**Leucine-rich repeat (LRR) family protein (At5g07910) in Arabidopsis thaliana**

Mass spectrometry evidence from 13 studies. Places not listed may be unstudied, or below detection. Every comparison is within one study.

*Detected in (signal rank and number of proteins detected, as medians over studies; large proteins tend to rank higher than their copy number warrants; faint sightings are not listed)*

- root	rank 2200 of 7100 (4 studies, 1600 to 2700)
- whole plant	rank 3100 of 10000 (1 study)
- seed	rank 4600 of 7800 (1 study)

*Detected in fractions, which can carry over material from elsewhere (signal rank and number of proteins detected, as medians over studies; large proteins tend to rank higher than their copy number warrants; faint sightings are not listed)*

- root, plasma membrane	rank 610 of 4800 (1 study)
- cultured cells, clathrin-coated vesicles	rank 790 of 3400 (1 study)

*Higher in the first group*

- Cvi-0 vs Col-0, imbibed seeds, monosomal fraction — seeds of Arabidopsis thaliana accession Cvi-0 vs seeds of Arabidopsis thaliana accession Col-0 — 2.3× (n=3)

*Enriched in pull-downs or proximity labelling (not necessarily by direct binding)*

- CASP1-TurboID vs cytosolic TurboID — streptavidin pull-downs from roots of Arabidopsis thaliana seedlings fed biotin — 23× (n=3)
- TurboID-YFP-LTI6b pull-down vs no-bait background control, in Col-0 — streptavidin pull-downs from 5-day-old Arabidopsis thaliana whole seedlings — quantified only in Col-0 LTI6b bait (n=3)
- TurboID-YFP-LTI6b pull-down vs untagged Col-0 background — streptavidin pull-downs from biotin-treated Col-0 seedlings expressing TurboID-YFP-LTI6b vs streptavidin pull-downs from biotin-treated Col-0 seedlings without TurboID construct — quantified only in LTI6b in Col-0 (n=3)
- TurboID-ROP6 pull-down vs TurboID-YFP alone, both mock-treated — streptavidin pull-downs from 7-day-old Arabidopsis thaliana seedlings expressing TurboID-Venus-ROP6 vs streptavidin pull-downs from 7-day-old Arabidopsis thaliana seedlings expressing TurboID-YFP — quantified only in ROP6 mock (n=3)
- TurboID-ROP6 pull-down vs TurboID-YFP alone, both IAA-treated — streptavidin pull-downs from 7-day-old Arabidopsis thaliana seedlings expressing TurboID-Venus-ROP6 vs streptavidin pull-downs from 7-day-old Arabidopsis thaliana seedlings expressing TurboID-YFP — quantified only in ROP6 IAA (n=3)
- NRL5-miniTurbo pull-down vs promoter-only YFP-miniTurbo, both on control plates — miniTurbo proximity-labelling pull-downs from Arabidopsis thaliana seedlings — 16× (n=6)
- NRL5 P335L-miniTurbo pull-down vs promoter-only YFP-miniTurbo, both on control plates — miniTurbo proximity-labelling pull-downs from Arabidopsis thaliana seedlings — 11× (n=6)